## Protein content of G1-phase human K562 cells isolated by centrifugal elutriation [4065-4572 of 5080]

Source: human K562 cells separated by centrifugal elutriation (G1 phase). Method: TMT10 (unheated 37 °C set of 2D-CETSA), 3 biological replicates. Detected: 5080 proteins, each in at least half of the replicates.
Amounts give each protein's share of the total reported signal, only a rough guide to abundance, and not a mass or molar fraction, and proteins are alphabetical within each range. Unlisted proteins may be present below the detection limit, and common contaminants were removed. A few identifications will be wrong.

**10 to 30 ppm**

AAAS
AATF
ABCB7
ABL2
ABT1
ACBD7
ACSS1
ACTG1
ACTR5
ADISSP
AFTPH
AKAP11
ALAD
ALKBH2
ALKBH4
AMPD3
ANGEL2
ANKRD13A
ANKRD27
ANKRD50
ANXA13
APBA2
ARFGEF2
ARHGAP11A
ARHGEF18
ARL6IP1
ARMCX3
ARNT
ARPC1A
ASF1B
ASPM
ASPSCR1
ATF2
ATG9A
ATN1
ATP5ME
ATP5PF
ATRX
ATXN7L3B
BCL7A
BCL9L
BECN1
BMI1
BNIP1
BPGM
BRD3
BRD7
BUD23
C2orf49
CAMKK1
CASP8AP2
CBFA2T2
CBLL1
CBX1
CC2D1A
CCDC144A
CCDC162P
CCDC174
CCND3
CCNL2
CD44
CDC20
CDC7
CDCA5
CDK13
CDK8
CDKN2C
CENPK
CENPU
CEP295
CEP97
CGGBP1
CHAC2
CHM
CHMP4C
CHTOP
CIAO1
CLCN3
CNOT6L
CNOT8
COG2
COL18A1
COQ7
COQ8A
COX11
CPT1A
CRADD
CREG1
CRTC2
CST3
CTSL
CUEDC2
CXXC1
CYB5R1
CYB5R2
CYC1
CYHR1
CYREN
D2HGDH
DAD1
DCAF11
DCAF13
DCP2
DCTN5
DDX19B
DDX27
DDX31
DENND4C
DES
DESI1
DHRS7
DHX40
DMD
DNAH2
DNAJC10
DNAJC21
DNM1
DROSHA
DSC2
DSN1
DUSP23
DVL3
E2F6
E4F1
EAPP
ECE2
ECHDC3
ECM1
EDEM3
EEIG2
EHD2
EHHADH
EIF2AK4
ELP5
ELP6
ENGASE
EPB41L3
EPHB4
EPHX1
EPPK1
ERLIN1
ESPL1
F11R
FAM117B
FAM118A
FAM177A1
FAM76B
FASTKD3
FBXL19
FBXO46
FBXO7
FBXO9
FBXW11
FHIP2A
FIGNL1
FIZ1
FTL
FUNDC2
GAB2
GALNS
GAR1
GATAD1
GATB
GATD1
GBA1
GDAP2
GEMIN2
GHDC
GIGYF1
GINS1
GIT2
GLCCI1
GNAI2
GNAQ
GNG5
GNPAT
GOLGA5
GOLIM4
GPAT4
GPATCH2
GPATCH4
GPATCH8
GSTM3
GSTZ1
GTF2A2
GTF2H2
GTF2H3
H1-3
HAUS7
HDAC7
HDHD2
HDHD3
HEATR1
HEATR6
HERC2
HMGCS2
HOMER1
HS3ST3A1
HSPA13
ICA1
IFI30
IKZF3
IKZF4
IMPACT
INCENP
ING1
INO80C
INPP5F
IQGAP3
ITGA5
JAGN1
KANSL3
KATNB1
KCTD9
KDM2A
KDM2B
KDM8
KIAA1586
KIF3B
KLF16
KLHDC4
KLHL18
KLHL36
LCLAT1
LENG1
LGMN
LIMD1
LNPEP
LONP2
LRCH4
LRRC41
LRRC8A
LYRM2
MACC1
MAF1
MAN1A1
MAP2K3
MAP4K4
MAPK7
MBLAC2
MED10
MED25
MED26
METTL21A
MFN1
MICALL1
MICU2
MID1
MIS12
MLEC
MLF2
MMADHC
MND1
MOCS3
MRPL16
MRPL30
MRPL34
MRPL37
MRPL4
MRPL45
MRPL55
MRPL9
MRPS21
MRTFB
MTFR1L
MTMR2
MTMR6
MTO1
MYCN
MYSM1
MZT2A
MZT2B
N4BP1
NAA20
NADK
NAXD
NCAPH2
NCKAP5L
NCKIPSD
NCOA1
NCOA7
NDUFA10
NDUFAF8
NDUFB10
NDUFB11
NDUFB3
NFATC2
NFE2
NFKB2
NFKBIE
NFRKB
NFX1
NFYC
NHERF2
NME6
NME7
NNMT
NOL8
NOM1
NR2F2
NSMCE4A
NUBP2
NUDT8
NXN
OCIAD1
OGFOD2
OSTF1
PABIR2
PACS1
PAK1
PAK1IP1
PAN2
PANK3
PAPOLG
PCCA
PCF11
PCGF2
PCIF1
PDCD11
PDK1
PEX1
PGPEP1
PGRMC1
PHKG2
PIK3C2B
PIK3CA
PIK3CG
PIP5K1A
PKIG
PKMYT1
PLCB3
PLS3
PMF1
PMVK
POFUT2
POLG2
POLR2K
POP4
PPCDC
PPFIBP1
PPP3CC
PPT2
PRKAR1B
PRMT7
PRRC2B
PSMC3IP
PTBP2
PTGR3
PTPRA
PTRH1
PTS
PUM3
PUS10
PYROXD1
R3HCC1L
RAB22A
RAB5B
RACGAP1
RAD1
RAD51C
RAD54B
RALB
RAP1GAP
RB1CC1
RBFOX2
RBM19
RBM42
RBM5
RCCD1
RCOR3
RDH14
RECQL5
REL
RER1
RETREG3
RFX5
RING1
RIOK3
RMI2
RNASEL
RNF138
RPL7L1
RPS27L
RPUSD3
RRP36
RRP8
RXRB
RXRG
RYBP
SAC3D1
SCAI
SCAMP1
SCAMP2
SCD
SDCCAG8
SEC24D
SEC61A1
SEC62
SEMA4C
SF3B6
SGF29
SHLD2
SHOC2
SHPRH
SIRT5
SIRT6
SLC25A11
SLC25A21
SLC25A24
SLC25A4
SLC27A4
SLC2A14
SLC38A1
SLC39A10
SLC4A2
SLU7
SMG6
SNAPC2
SNAPC3
SNAPC4
SNAPC5
SOD2
SOS1
SPATS2L
SPOUT1
SPTLC2
SSR3
SSR4
STARD10
STX4
SUDS3
SUPT20H
SYNGR1
TAF6L
TARBP1
TARS3
TASOR
TASOR2
TAX1BP1
TBC1D22A
TBC1D2B
TBL1X
TBL2
TBPL2
TDRD7
TEX9
TGOLN2
THOC7
TIMM10B
TIMM23B
TJAP1
TMCO6
TMED2
TMEM165
TMEM209
TMEM87A
TOMM40
TONSL
TOR4A
TRAF6
TRAPPC2
TRAPPC2L
TRMT10A
TRMT12
TTN
TUBB2B
TUBE1
TUT7
TXNIP
TYW5
UAP1L1
UBAP1
UBE2E1
UBE2J1
UBE3D
ULK3
USP20
USP22
USP38
VPS37C
WASHC2C
WBP2
WDR55
WDR59
WDR81
WDTC1
WNK4
WWC2
XPR1
XYLB
YIPF4
ZBTB44
ZC3HAV1L
ZEB1
ZFAND2B
ZFAND6
ZFP36L2
ZMAT2
ZMYM1
ZNF10
ZNF217
ZNF385A
ZNF451
ZNF512B
ZNF629
ZNF708
ZNFX1
ZWINT